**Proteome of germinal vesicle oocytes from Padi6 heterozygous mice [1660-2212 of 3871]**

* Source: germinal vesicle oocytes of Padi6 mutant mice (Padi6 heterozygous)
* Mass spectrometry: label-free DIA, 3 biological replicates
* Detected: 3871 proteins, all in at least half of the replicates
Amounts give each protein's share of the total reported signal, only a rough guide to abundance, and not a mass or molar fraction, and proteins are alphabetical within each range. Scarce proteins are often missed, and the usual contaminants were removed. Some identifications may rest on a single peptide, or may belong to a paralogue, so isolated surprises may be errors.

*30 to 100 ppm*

| Symbol | Description |
| --- | --- |
| Acaa1a | 3-ketoacyl-CoA thiolase A, peroxisomal |
| Actr1b | Beta-centractin |
| Acy1 | Aminoacylase-1 |
| Agfg1 | Arf-GAP domain and FG repeat-containing protein 1 |
| Ahsa2 | Activator of 90 kDa heat shock protein ATPase homolog 2 |
| Aimp1 | Aminoacyl tRNA synthase complex-interacting multifunctional protein 1 |
| Aldoc | Fructose-bisphosphate aldolase C |
| Alyref | THO complex subunit 4 |
| Ankfy1 | Rabankyrin-5 |
| Ankle2 | Ankyrin repeat and LEM domain-containing protein 2 |
| Ap1g1 | AP-1 complex subunit gamma-1 |
| Ap3d1 | AP-3 complex subunit delta-1 |
| Ap3s1 | AP-3 complex subunit sigma-1 |
| Aprt | Adenine phosphoribosyltransferase |
| Arln | Sarcoplasmic/endoplasmic reticulum calcium ATPase regulator ARLN |
| Armc1 | Armadillo repeat-containing protein 1 |
| Asf1a | Histone chaperone ASF1A |
| Atp6v1f | V-type proton ATPase subunit F |
| Atp9a | Probable phospholipid-transporting ATPase IIA |
| Aven | Cell death regulator Aven |
| Basp1 | Brain acid soluble protein 1 |
| Bicd2 | Protein bicaudal D homolog 2 |
| Blvra | Biliverdin reductase A |
| Bst2 | Bone marrow stromal antigen 2 |
| Bzw1 | eIF5-mimic protein 2 |
| Cab39 | Calcium-binding protein 39 |
| Cacfd1 | Calcium channel flower homolog |
| Cacybp | Calcyclin-binding protein |
| Calu | Calumenin |
| Carm1 | Histone-arginine methyltransferase CARM1 |
| Cbx1 | Chromobox protein homolog 1 |
| Cd200 | OX-2 membrane glycoprotein |
| Cd2bp2 | CD2 antigen cytoplasmic tail-binding protein 2 |
| Cd81 | CD81 antigen |
| Cds2 | Phosphatidate cytidylyltransferase 2 |
| Chmp1b2 | Charged multivesicular body protein 1B2 |
| Chmp2b | Charged multivesicular body protein 2b |
| Chmp7 | Charged multivesicular body protein 7 |
| Cirbp | Cold-inducible RNA-binding protein |
| Cit | Citron Rho-interacting kinase |
| Cnot9 | CCR4-NOT transcription complex subunit 9 |
| Cog5 | Conserved oligomeric Golgi complex subunit 5 |
| Cog6 | Conserved oligomeric Golgi complex subunit 6 |
| Cpsf1 | Cleavage and polyadenylation specificity factor subunit 1 |
| Cpsf2 | Cleavage and polyadenylation specificity factor subunit 2 |
| Csnk1e | Casein kinase I isoform epsilon |
| Csnk2a2 | Casein kinase II subunit alpha' |
| Ctnna1 | Catenin alpha-1 |
| Ctps2 | CTP synthase 2 |
| Cutc | Copper homeostasis protein cutC homolog |
| D2hgdh | D-2-hydroxyglutarate dehydrogenase, mitochondrial |
| Ddx42 | ATP-dependent RNA helicase DDX42 |
| Ddx5 | Probable ATP-dependent RNA helicase DDX5 |
| Derl2 | Derlin-2 |
| Dgat1 | Diacylglycerol O-acyltransferase 1 |
| Dhrs7b | Dehydrogenase/reductase SDR family member 7B |
| Diablo | Diablo IAP-binding mitochondrial protein |
| Dnlz | DNL-type zinc finger protein |
| Dnm3 | Dynamin-3 |
| Ehd3 | EH domain-containing protein 3 |
| Enpp5 | Ectonucleotide pyrophosphatase/phosphodiesterase family member 5 |
| Eps15 | Epidermal growth factor receptor substrate 15 |
| Espl1 | Separin |
| Exoc1 | Exocyst complex component 1 |
| Exosc8 | Exosome complex component RRP43 |
| Faim | Fas apoptotic inhibitory molecule 1 |
| Fam114a2 | Protein FAM114A2 |
| Fam177a1 | Protein FAM177A1 |
| Fars2 | Phenylalanine--tRNA ligase, mitochondrial |
| Fasn | Fatty acid synthase |
| Fbxo3 | F-box only protein 3 |
| Fdxr | NADPH:adrenodoxin oxidoreductase, mitochondrial |
| Fech | Ferrochelatase, mitochondrial |
| Fmr1 | Fragile X messenger ribonucleoprotein 1 |
| Fmr1nb | Fmr1 neighbor protein |
| Fth1 | Ferritin heavy chain |
| Gak | Cyclin-G-associated kinase |
| Galk1 | Galactokinase |
| Get4 | Golgi to ER traffic protein 4 homolog |
| Gfer | FAD-linked sulfhydryl oxidase ALR |
| Gid8 | Glucose-induced degradation protein 8 homolog |
| Glg1 | Golgi apparatus protein 1 |
| Glrx5 | Glutaredoxin-related protein 5, mitochondrial |
| Gltp | Glycolipid transfer protein |
| Gmppb | Mannose-1-phosphate guanylyltransferase catalytic subunit beta |
| Gnaq | Guanine nucleotide-binding protein G(q) subunit alpha |
| Gnpat | Dihydroxyacetone phosphate acyltransferase |
| Golga7 | Golgin subfamily A member 7 |
| Golph3 | Golgi phosphoprotein 3 |
| Gorasp2 | Golgi reassembly-stacking protein 2 |
| Got1 | Aspartate aminotransferase, cytoplasmic |
| Gpcpd1 | Glycerophosphocholine phosphodiesterase GPCPD1 |
| Gpx4 | Phospholipid hydroperoxide glutathione peroxidase GPX4 |
| Grb2 | Growth factor receptor-bound protein 2 |
| Grpel1 | GrpE protein homolog 1, mitochondrial |
| Gsdma | Gasdermin-A |
| Gss | Glutathione synthetase |
| Gtf2b | Transcription initiation factor IIB |
| Gtpbp1 | GTP-binding protein 1 |
| Guk1 | Guanylate kinase |
| Hdhd5 | Haloacid dehalogenase-like hydrolase domain-containing 5 |
| Hmgcs1 | Hydroxymethylglutaryl-CoA synthase, cytoplasmic |
| Hook3 | Protein Hook homolog 3 |
| Hsd17b8 | (3R)-3-hydroxyacyl-CoA dehydrogenase |
| Hsdl1 | Inactive hydroxysteroid dehydrogenase-like protein 1 |
| Htra1 | Serine protease HTRA1 |
| Iap | IgE-binding protein |
| Ifitm3 | Interferon-induced transmembrane protein 3 |
| Igkc | Immunoglobulin kappa constant |
| Igsf3 | Immunoglobulin superfamily member 3 |
| Iscu | Iron-sulfur cluster assembly enzyme ISCU |
| Isoc1 | Isochorismatase domain-containing protein 1 |
| Itpr1 | Inositol 1,4,5-trisphosphate-gated calcium channel ITPR1 |
| Jam3 | Junctional adhesion molecule C |
| Kars1 | Lysine--tRNA ligase |
| Kctd3 | BTB/POZ domain-containing protein KCTD3 |
| Khsrp | Far upstream element-binding protein 2 |
| Kif1b | Kinesin-like protein KIF1B |
| Kpna6 | Importin subunit alpha-7 |
| Kras | GTPase KRas |
| Krt8 | Keratin, type II cytoskeletal 8 |
| Ldhd | Probable D-lactate dehydrogenase, mitochondrial |
| Lhfpl2 | LHFPL tetraspan subfamily member 2 protein |
| Lipt2 | Octanoyl-[acyl-carrier-protein]:protein N-octanoyltransferase LIPT2, mitochondrial |
| Lmnb1 | Lamin-B1 |
| Lzic | Protein LZIC |
| M6pr | Cation-dependent mannose-6-phosphate receptor |
| Madd | MAP kinase-activating death domain protein |
| Matr3 | Matrin-3 |
| Mbp | Myelin basic protein |
| Mcat | Malonyl-CoA-acyl carrier protein transacylase, mitochondrial |
| Mcoln1 | Mucolipin-1 |
| Men1 | Menin |
| Mia2 | Melanoma inhibitory activity protein 2 |
| Mif | Macrophage migration inhibitory factor |
| Mlf2 | Myeloid leukemia factor 2 |
| Mtdh | Protein LYRIC |
| Mtx2 | Metaxin-2 |
| Myo1c | Unconventional myosin-Ic |
| Naa15 | N-alpha-acetyltransferase 15, NatA auxiliary subunit |
| Nampt | Nicotinamide phosphoribosyltransferase |
| Nap1l1 | Nucleosome assembly protein 1-like 1 |
| Naprt | Nicotinate phosphoribosyltransferase |
| Naxd | ATP-dependent (S)-NAD(P)H-hydrate dehydratase |
| Ndfip1 | NEDD4 family-interacting protein 1 |
| Ndufa11 | NADH dehydrogenase [ubiquinone] 1 alpha subcomplex subunit 11 |
| Ndufa6 | NADH dehydrogenase [ubiquinone] 1 alpha subcomplex subunit 6 |
| Ndufa7 | NADH dehydrogenase [ubiquinone] 1 alpha subcomplex subunit 7 |
| Ndufb3 | NADH dehydrogenase [ubiquinone] 1 beta subcomplex subunit 3 |
| Ndufs4 | NADH dehydrogenase [ubiquinone] iron-sulfur protein 4, mitochondrial |
| Ndufs5 | NADH dehydrogenase [ubiquinone] iron-sulfur protein 5 |
| Nktr | NK-tumor recognition protein |
| Nmt1 | Glycylpeptide N-tetradecanoyltransferase 1 |
| Nop56 | Nucleolar protein 56 |
| Nsdhl | Sterol-4-alpha-carboxylate 3-dehydrogenase, decarboxylating |
| Nudt7 | Peroxisomal coenzyme A diphosphatase NUDT7 |
| Nup37 | Nucleoporin Nup37 |
| Nup54 | Nuclear pore complex protein Nup54 |
| Ostc | Oligosaccharyltransferase complex subunit OSTC |
| Paqr6 | Membrane progestin receptor delta |
| Pdcd10 | Programmed cell death protein 10 |
| Pde12 | 2',5'-phosphodiesterase 12 |
| Pde3a | cGMP-inhibited 3',5'-cyclic phosphodiesterase 3A |
| Pex6 | Peroxisomal ATPase PEX6 |
| Pfkp | ATP-dependent 6-phosphofructokinase, platelet type |
| Pla2g15 | Lysosomal phospholipase A and acyltransferase |
| Plec | Plectin |
| Plp1 | Myelin proteolipid protein |
| Pmm1 | Phosphomannomutase 1 |
| Ppfibp2 | Liprin-beta-2 |
| Ppih | Peptidyl-prolyl cis-trans isomerase H |
| Ppip5k2 | Inositol hexakisphosphate and diphosphoinositol-pentakisphosphate kinase 2 |
| Ppme1 | Protein phosphatase methylesterase 1 |
| Ppox | Protoporphyrinogen oxidase |
| Prkaa1 | 5'-AMP-activated protein kinase catalytic subunit alpha-1 |
| Prkag1 | 5'-AMP-activated protein kinase subunit gamma-1 |
| Prmt5 | Protein arginine N-methyltransferase 5 |
| Prpf8 | Pre-mRNA-processing-splicing factor 8 |
| Psme3 | Proteasome activator complex subunit 3 |
| Ptgis | Prostacyclin synthase |
| Rala | Ras-related protein Ral-A |
| Rbbp7 | Histone-binding protein RBBP7 |
| Rbm14 | RNA-binding protein 14 |
| Rbm38 | RNA-binding protein 38 |
| Rdh10 | Retinol dehydrogenase 10 |
| Rdh12 | Retinol dehydrogenase 12 |
| Recql | ATP-dependent DNA helicase Q1 |
| Retreg2 | Reticulophagy regulator 2 |
| Rictor | Rapamycin-insensitive companion of mTOR |
| Rnf14 | E3 ubiquitin-protein ligase RNF14 |
| Rnf141 | RING finger protein 141 |
| Rnf170 | E3 ubiquitin-protein ligase RNF170 |
| Rnmt | mRNA cap guanine-N(7) methyltransferase |
| Rock1 | Rho-associated protein kinase 1 |
| Rpl37a | Large ribosomal subunit protein eL43 |
| Rps27 | Small ribosomal subunit protein eS27 |
| Rragc | Ras-related GTP-binding protein C |
| RtcA | RNA 3'-terminal phosphate cyclase |
| Rtn3 | Reticulon-3 |
| Safb | Scaffold attachment factor B1 |
| Sdcbp2 | Syntenin-2 |
| Sec23ip | SEC23-interacting protein |
| Selenow | Selenoprotein W |
| Septin3 | Neuronal-specific septin-3 |
| Sh3glb1 | Endophilin-B1 |
| Shmt2 | Serine hydroxymethyltransferase, mitochondrial |
| Sirt2 | NAD-dependent protein deacetylase sirtuin-2 |
| Skic8 | Superkiller complex protein 8 |
| Slc25a10 | Mitochondrial dicarboxylate carrier |
| Slc30a9 | Proton-coupled zinc antiporter SLC30A9, mitochondrial |
| Slc38a5 | Sodium-coupled neutral amino acid transporter 5 |
| Smad2 | Mothers against decapentaplegic homolog 2 |
| Smap1 | Stromal membrane-associated protein 1 |
| Smap2 | Stromal membrane-associated protein 2 |
| Smarcb1 | SWI/SNF-related matrix-associated actin-dependent regulator of chromatin subfamily B member 1 |
| Smc2 | Structural maintenance of chromosomes protein 2 |
| Snrnp200 | U5 small nuclear ribonucleoprotein 200 kDa helicase |
| Snrpa1 | U2 small nuclear ribonucleoprotein A' |
| Snx11 | Sorting nexin-11 |
| Specc1l | Cytospin-A |
| Sptbn1 | Spectrin beta chain, non-erythrocytic 1 |
| Srp54 | Signal recognition particle subunit SRP54 |
| Srp68 | Signal recognition particle subunit SRP68 |
| Srp9 | Signal recognition particle 9 kDa protein |
| Ssr1 | Translocon-associated protein subunit alpha |
| Stambp | STAM-binding protein |
| Stau1 | Double-stranded RNA-binding protein Staufen homolog 1 |
| Stx5 | Syntaxin-5 |
| Stx8 | Syntaxin-8 |
| Swi5 | DNA repair protein SWI5 homolog |
| Sympk | Symplekin |
| Synpo | Synaptopodin |
| Tbc1d1 | TBC1 domain family member 1 |
| Tbc1d9b | TBC1 domain family member 9B |
| Tcl1a | T-cell leukemia/lymphoma protein 1A |
| Tdrd9 | ATP-dependent RNA helicase TDRD9 |
| Tdrkh | Tudor and KH domain-containing protein |
| Tecr | Very-long-chain enoyl-CoA reductase |
| Tex2 | Testis-expressed protein 2 |
| Tfrc | Transferrin receptor protein 1 |
| Tial1 | Nucleolysin TIAR |
| Timmdc1 | Complex I assembly factor TIMMDC1, mitochondrial |
| Tmem11 | Transmembrane protein 11, mitochondrial |
| Tmem165 | Putative divalent cation/proton antiporter TMEM165 |
| Tmem167a | Protein kish-A |
| Tmem256 | Transmembrane protein 256 |
| Tmem42 | Transmembrane protein 42 |
| Tmem59 | Transmembrane protein 59 |
| Tmem63b | Mechanosensitive cation channel TMEM63B |
| Tomm40 | Mitochondrial import receptor subunit TOM40 homolog |
| Tpm1 | Tropomyosin alpha-1 chain |
| Tpr | Nucleoprotein TPR |
| Trip13 | Pachytene checkpoint protein 2 homolog |
| Tsg101 | Tumor susceptibility gene 101 protein |
| Tspan14 | Tetraspanin-14 |
| Tspan18 | Tetraspanin-18 |
| Tspan3 | Tetraspanin-3 |
| Tsr2 | Pre-rRNA-processing protein TSR2 homolog |
| Tubg2 | Tubulin gamma-2 chain |
| Tvp23b | Golgi apparatus membrane protein TVP23 homolog B |
| Twf1 | Twinfilin-1 |
| Txlna | Alpha-taxilin |
| U2af1 | Splicing factor U2AF 35 kDa subunit |
| U2af2 | Splicing factor U2AF 65 kDa subunit |
| Ubac2 | Ubiquitin-associated domain-containing protein 2 |
| Ube2v2 | Ubiquitin-conjugating enzyme E2 variant 2 |
| Ubl4a | Ubiquitin-like protein 4A |
| Ubl5 | Ubiquitin-like protein 5 |
| Ugp2 | UTP--glucose-1-phosphate uridylyltransferase |
| Usp30 | Ubiquitin carboxyl-terminal hydrolase 30 |
| Usp4 | Ubiquitin carboxyl-terminal hydrolase 4 |
| Vamp8 | Vesicle-associated membrane protein 8 |
| Vcpkmt | Protein N-lysine methyltransferase METTL21D |
| Vnn1 | Pantetheinase |
| Vps25 | Vacuolar protein-sorting-associated protein 25 |
| Vps37c | Vacuolar protein sorting-associated protein 37C |
| Vps45 | Vacuolar protein sorting-associated protein 45 |
| Wasf2 | Actin-binding protein WASF2 |
| Yipf1 | Protein YIPF1 |
| Yipf6 | Protein YIPF6 |
| Ythdf3 | YTH domain-containing family protein 3 |
| Zbtb8os | Protein archease |
| Zfpl1 | Zinc finger protein-like 1 |
| Zwilch | Protein zwilch homolog |

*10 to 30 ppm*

| Symbol | Description |
| --- | --- |
| Abcc1 | Multidrug resistance-associated protein 1 |
| Abcd1 | ATP-binding cassette sub-family D member 1 |
| Abhd10 | Palmitoyl-protein thioesterase ABHD10, mitochondrial |
| Abhd16a | Phosphatidylserine lipase ABHD16A |
| Acbd5 | Acyl-CoA-binding domain-containing protein 5 |
| Add1 | Alpha-adducin |
| Ado | 2-aminoethanethiol dioxygenase |
| Agps | Alkyldihydroxyacetonephosphate synthase, peroxisomal |
| Aida | Axin interactor, dorsalization-associated protein |
| Aldh5a1 | Succinate-semialdehyde dehydrogenase, mitochondrial |
| Alg5 | Dolichyl-phosphate beta-glucosyltransferase |
| Amn1 | Protein AMN1 homolog |
| Ankrd17 | Ankyrin repeat domain-containing protein 17 |
| Anxa1 | Annexin A1 |
| Ap3m1 | AP-3 complex subunit mu-1 |
| Arfgap3 | ADP-ribosylation factor GTPase-activating protein 3 |
| Arg1 | Arginase-1 |
| Arl6ip1 | ADP-ribosylation factor-like protein 6-interacting protein 1 |
| Arpc2 | Actin-related protein 2/3 complex subunit 2 |
| Atad3a | ATPase family AAA domain-containing protein 3A |
| Atg2a | Autophagy-related protein 2 homolog A |
| Atp1b1 | Sodium/potassium-transporting ATPase subunit beta-1 |
| Atp5f1d | ATP synthase F(1) complex subunit delta, mitochondrial |
| Atp6v0a2 | V-type proton ATPase 116 kDa subunit a 2 |
| Bax | Apoptosis regulator BAX |
| Birc6 | Dual E2 ubiquitin-conjugating enzyme/E3 ubiquitin-protein ligase BIRC6 |
| Bnip1 | Vesicle transport protein SEC20 |
| Capn7 | Calpain-7 |
| Cars2 | Probable cysteine--tRNA ligase, mitochondrial |
| Cd7 | T-cell antigen CD7 |
| Cdr2 | Cerebellar degeneration-related protein 2 |
| Ceacam2 | Cell adhesion molecule CEACAM2 |
| Chchd3 | MICOS complex subunit Mic19 |
| Chid1 | Chitinase domain-containing protein 1 |
| Ciao1 | Probable cytosolic iron-sulfur protein assembly protein CIAO1 |
| Ckmt1/Ckmt2 | Creatine kinase U-type, mitochondrial |
| Cks2 | Cyclin-dependent kinases regulatory subunit 2 |
| Clvs2 | Clavesin-2 |
| Cox18 | Cytochrome c oxidase assembly protein COX18, mitochondrial |
| Cpsf3 | Cleavage and polyadenylation specificity factor subunit 3 |
| Crip2 | Cysteine-rich protein 2 |
| Crocc2 | Ciliary rootlet coiled-coil protein 2 |
| Ctbp2 | C-terminal-binding protein 2 |
| Dab2 | Disabled homolog 2 |
| Dbi | Acyl-CoA-binding protein |
| Dbnl | Drebrin-like protein |
| Dcaf6 | DDB1- and CUL4-associated factor 6 |
| Dclk2 | Serine/threonine-protein kinase DCLK2 |
| Dcps | m7GpppX diphosphatase |
| Dctn1 | Dynactin subunit 1 |
| Dctn4 | Dynactin subunit 4 |
| Ddx41 | Probable ATP-dependent RNA helicase DDX41 |
| Dennd11 | DENN domain-containing protein 11 |
| Derl1 | Derlin-1 |
| Dhcr7 | 7-dehydrocholesterol reductase |
| Dhrs13 | Dehydrogenase/reductase SDR family member 13 |
| Dip2b | Disco-interacting protein 2 homolog B |
| Dnajb4 | DnaJ homolog subfamily B member 4 |
| Dnajc10 | DnaJ homolog subfamily C member 10 |
| Dnmt3a | DNA (cytosine-5)-methyltransferase 3A |
| Dop1a | Protein DOP1A |
| Drg1 | Developmentally-regulated GTP-binding protein 1 |
| Edf1 | Endothelial differentiation-related factor 1 |
| Egln1 | Egl nine homolog 1 |
| Eif4a2 | Eukaryotic initiation factor 4A-II |
| Eipr1 | EARP and GARP complex-interacting protein 1 |
| Elavl1 | ELAV-like protein 1 |
| Eny2 | Transcription and mRNA export factor ENY2 |
| Ero1a | ERO1-like protein alpha |
| Exoc4 | Exocyst complex component 4 |
| Fam118b | Protein FAM118B |
| FAM120A | Constitutive coactivator of PPAR-gamma-like protein 1 |
| Fam91a1 | Protein FAM91A1 |
| Fam98a | Protein FAM98A |
| Fbl | rRNA 2'-O-methyltransferase fibrillarin |
| Fbp2 | Fructose-1,6-bisphosphatase isozyme 2 |
| Fbxo30 | F-box only protein 30 |
| Fbxo38 | F-box only protein 38 |
| Fdps | Farnesyl pyrophosphate synthase |
| Flad1 | FAD synthase |
| Fntb | Protein farnesyltransferase subunit beta |
| Fut11 | GDP-fucose protein O-fucosyltransferase 4 |
| Galnt12 | Polypeptide N-acetylgalactosaminyltransferase 12 |
| Glul | Glutamine synthetase |
| Gnb4 | Guanine nucleotide-binding protein subunit beta-4 |
| Golga4 | Golgin subfamily A member 4 |
| Golga5 | Golgin subfamily A member 5 |
| Gtse1 | G2 and S phase-expressed protein 1 |
| Gtsf1 | Gametocyte-specific factor 1 |
| H1-3 | Histone H1.3 |
| Haus5 | HAUS augmin-like complex subunit 5 |
| Hbs1l | HBS1-like protein |
| Hccs | Holocytochrome c-type synthase |
| Herc4 | Probable E3 ubiquitin-protein ligase HERC4 |
| Hmga1 | High mobility group protein HMG-I/HMG-Y |
| Hmgb2 | High mobility group protein B2 |
| Hras | GTPase HRas |
| Ifit1 | Antiviral innate immune response effector IFIT1 |
| Igf2r | Cation-independent mannose-6-phosphate receptor |
| Impa2 | Inositol monophosphatase 2 |
| Ipo8 | Importin-8 |
| Itgav | Integrin alpha-V |
| Itm2b | Integral membrane protein 2B |
| Izumo1r | Sperm-egg fusion protein Juno |
| Jakmip1 | Janus kinase and microtubule-interacting protein 1 |
| Jun/Jund | Transcription factor Jun |
| Kcmf1 | E3 ubiquitin-protein ligase KCMF1 |
| Klhdc2 | Kelch domain-containing protein 2 |
| Klhl13 | Kelch-like protein 13 |
| Klhl8 | Kelch-like protein 8 |
| Kpna3 | Importin subunit alpha-4 |
| Lamtor3 | Ragulator complex protein LAMTOR3 |
| Lap3 | Cytosol aminopeptidase |
| Lclat1 | Lysocardiolipin acyltransferase 1 |
| Lrch4 | Leucine-rich repeat and calponin homology domain-containing protein 4 |
| Luc7l | Putative RNA-binding protein Luc7-like 1 |
| Luc7l2 | Putative RNA-binding protein Luc7-like 2 |
| Magoh/Magohb | Protein mago nashi homolog |
| Map1b | Microtubule-associated protein 1B |
| Marf1 | Meiosis regulator and mRNA stability factor 1 |
| Mdm4 | Protein Mdm4 |
| Mesd | LRP chaperone MESD |
| Mff | Mitochondrial fission factor |
| Mgat4a | Alpha-1,3-mannosyl-glycoprotein 4-beta-N-acetylglucosaminyltransferase A |
| Mob1b/Mob1a | MOB kinase activator 1B |
| Mob2 | MOB kinase activator 2 |
| Mogs | Mannosyl-oligosaccharide glucosidase |
| Mon2 | Protein MON2 homolog |
| Mospd1 | Motile sperm domain-containing protein 1 |
| Mospd2 | Motile sperm domain-containing protein 2 |
| Mpc1 | Mitochondrial pyruvate carrier 1 |
| Mrpl11 | Large ribosomal subunit protein uL11m |
| Mrpl38 | Large ribosomal subunit protein mL38 |
| Mrps33 | Small ribosomal subunit protein mS33 |
| Mta3 | Metastasis-associated protein MTA3 |
| Mtfr1l | Mitochondrial fission regulator 1-like |
| Mtfr2 | Mitochondrial fission regulator 2 |
| Mydgf | Myeloid-derived growth factor |
| Myo1e | Unconventional myosin-Ie |
| Nccrp1 | F-box only protein 50 |
| Ndufa12 | NADH dehydrogenase [ubiquinone] 1 alpha subcomplex subunit 12 |
| Ndufa8 | NADH dehydrogenase [ubiquinone] 1 alpha subcomplex subunit 8 |
| Ndufaf4 | NADH dehydrogenase [ubiquinone] 1 alpha subcomplex assembly factor 4 |
| Ndufaf7 | Protein arginine methyltransferase NDUFAF7, mitochondrial |
| Ndufb9 | NADH dehydrogenase [ubiquinone] 1 beta subcomplex subunit 9 |
| Nek3 | Serine/threonine-protein kinase Nek3 |
| Nfu1 | NFU1 iron-sulfur cluster scaffold homolog, mitochondrial |
| Nkiras1 | NF-kappa-B inhibitor-interacting Ras-like protein 1 |
| Nobox | Homeobox protein NOBOX |
| Nop58 | Nucleolar protein 58 |
| Nopchap1 | NOP protein chaperone 1 |
| Nptn | Neuroplastin |
| Nsun2 | RNA cytosine C(5)-methyltransferase NSUN2 |
| Ntpcr | Cancer-related nucleoside-triphosphatase homolog |
| Nup133 | Nuclear pore complex protein Nup133 |
| Nup35 | Nucleoporin NUP35 |
| Nup98 | Nuclear pore complex protein Nup98-Nup96 |
| Oga | Protein O-GlcNAcase |
| Ogt | UDP-N-acetylglucosamine--peptide N-acetylglucosaminyltransferase 110 kDa subunit |
| Oog1 | Oogenesin-1 |
| Ostf1 | Osteoclast-stimulating factor 1 |
| Otud6b | Deubiquitinase OTUD6B |
| Pard3 | Partitioning defective 3 homolog |
| Parp1 | Poly [ADP-ribose] polymerase 1 |
| Pcyox1 | Prenylcysteine oxidase 1 |
| Pdlim1 | PDZ and LIM domain protein 1 |
| Pdlim7 | PDZ and LIM domain protein 7 |
| Pelp1 | Proline-, glutamic acid- and leucine-rich protein 1 |
| Pfdn5 | Prefoldin subunit 5 |
| Pigs | GPI-anchor transamidase component PIGS |
| Pigu | GPI-anchor transamidase component PIGU |
| Pip4k2a | Phosphatidylinositol 5-phosphate 4-kinase type-2 alpha |
| Pitpnb | Phosphatidylinositol transfer protein beta isoform |
| Piwil2 | Piwi-like protein 2 |
| Pkp1 | Plakophilin-1 |
| Pnpla6 | Patatin-like phospholipase domain-containing protein 6 |
| Pold2 | DNA polymerase delta subunit 2 |
| Pole4 | DNA polymerase epsilon subunit 4 |
| Ppm1a | Protein phosphatase 1A |
| Ppm1f | Protein phosphatase 1F |
| Ppp1r12a | Protein phosphatase 1 regulatory subunit 12A |
| Ppp1r2 | Protein phosphatase inhibitor 2 |
| Ppp6r1 | Serine/threonine-protein phosphatase 6 regulatory subunit 1 |
| Prdx4 | Peroxiredoxin-4 |
| Prodh | Proline dehydrogenase 1, mitochondrial |
| Psmd10 | 26S proteasome non-ATPase regulatory subunit 10 |
| Psme3ip1 | PSME3-interacting protein |
| Psme4 | Proteasome activator complex subunit 4 |
| Rab27a | Ras-related protein Rab-27A |
| Rabgap1 | Rab GTPase-activating protein 1 |
| Rad51 | DNA repair protein RAD51 homolog 1 |
| Rae1 | mRNA export factor |
| Ranbp2 | E3 SUMO-protein ligase RanBP2 |
| Rap1b | Ras-related protein Rap-1b |
| Rbm8a | RNA-binding protein 8A |
| Rbms2 | RNA-binding motif, single-stranded-interacting protein 2 |
| Rela | Transcription factor p65 |
| Rgs10 | Regulator of G-protein signaling 10 |
| Rnf126 | E3 ubiquitin-protein ligase RNF126 |
| Rnf24 | RING finger protein 24 |
| Rnf34 | E3 ubiquitin-protein ligase RNF34 |
| Rnh1 | Ribonuclease inhibitor |
| Rras2 | Ras-related protein R-Ras2 |
| S100a4 | Protein S100-A4 |
| Sbds | Ribosome maturation protein SBDS |
| Scarb1 | Scavenger receptor class B member 1 |
| Sdf2l1 | Stromal cell-derived factor 2-like protein 1 |
| Sec22a | Vesicle-trafficking protein SEC22a |
| Selenof | Selenoprotein F |
| Serpina1a/Serpina1c | Alpha-1-antitrypsin 1-1 |
| Serpinb6 | Serpin B6 |
| Sgsm1 | Small G protein signaling modulator 1 |
| Slain2 | SLAIN motif-containing protein 2 |
| Slc16a3 | Monocarboxylate transporter 4 |
| Slc18a2 | Synaptic vesicular amine transporter |
| Slc25a20 | Mitochondrial carnitine/acylcarnitine carrier protein |
| Slc30a7 | Zinc transporter 7 |
| Slc35b2 | Adenosine 3'-phospho 5'-phosphosulfate transporter 1 |
| Smchd1 | Structural maintenance of chromosomes flexible hinge domain-containing protein 1 |
| Sms | Spermine synthase |
| Smug1 | Single-strand selective monofunctional uracil DNA glycosylase |
| Snrnp70 | U1 small nuclear ribonucleoprotein 70 kDa |
| Snrpe | Small nuclear ribonucleoprotein E |
| Sorbs2 | Sorbin and SH3 domain-containing protein 2 |
| Srprb | Signal recognition particle receptor subunit beta |
| Srsf10 | Serine/arginine-rich splicing factor 10 |
| Srsf6 | Serine/arginine-rich splicing factor 6 |
| Ssbp1 | Single-stranded DNA-binding protein, mitochondrial |
| Ssr3 | Translocon-associated protein subunit gamma |
| Stk24 | Serine/threonine-protein kinase 24 |
| Stk25 | Serine/threonine-protein kinase 25 |
| Stx16 | Syntaxin-16 |
| Stxbp1 | Syntaxin-binding protein 1 |
| Syap1 | Synapse-associated protein 1 |
| Syt5 | Synaptotagmin-5 |
| Syvn1 | E3 ubiquitin-protein ligase synoviolin |
| Tanc1 | Protein TANC1 |
| Tarbp2 | RISC-loading complex subunit TARBP2 |
| Tdp2 | Tyrosyl-DNA phosphodiesterase 2 |
| Tgoln1/Tgoln2 | Trans-Golgi network integral membrane protein 1 |
| Thg1l | Probable tRNA(His) guanylyltransferase |
| Timm23 | Mitochondrial import inner membrane translocase subunit Tim23 |
| Tmed2 | Transmembrane emp24 domain-containing protein 2 |
| Tmem135 | Transmembrane protein 135 |
| Tmem43 | Transmembrane protein 43 |
| Tmem70 | Transmembrane protein 70, mitochondrial |
| Tnks1bp1 | 182 kDa tankyrase-1-binding protein |
| Tnpo2 | Transportin-2 |
| Tom1l2 | TOM1-like protein 2 |
| Tram1 | Translocating chain-associated membrane protein 1 |
| Trappc11 | Trafficking protein particle complex subunit 11 |
| Trnt1 | CCA tRNA nucleotidyltransferase 1, mitochondrial |
| Tsfm | Elongation factor Ts, mitochondrial |
| Ttc4 | Tetratricopeptide repeat protein 4 |
| Tubal3 | Tubulin alpha chain-like 3 |
| Txndc9 | Thioredoxin domain-containing protein 9 |
| Ubap2l | Ubiquitin-associated protein 2-like |
| Ube2e3/Ube2e2 | Ubiquitin-conjugating enzyme E2 E3 |
| Ubr2 | E3 ubiquitin-protein ligase UBR2 |
| Ubxn7 | UBX domain-containing protein 7 |
| Ufc1 | Ubiquitin-fold modifier-conjugating enzyme 1 |
| Ufl1 | E3 UFM1-protein ligase 1 |
| Uqcc2 | Ubiquinol-cytochrome c reductase complex assembly factor 2 |
| Usp46 | Ubiquitin carboxyl-terminal hydrolase 46 |
| Wdr48 | WD repeat-containing protein 48 |
| Ypel5 | Protein yippee-like 5 |
| Znf207 | BUB3-interacting and GLEBS motif-containing protein ZNF207 |
| Zpr1 | Zinc finger protein ZPR1 |
| Zranb2 | Zinc finger Ran-binding domain-containing protein 2 |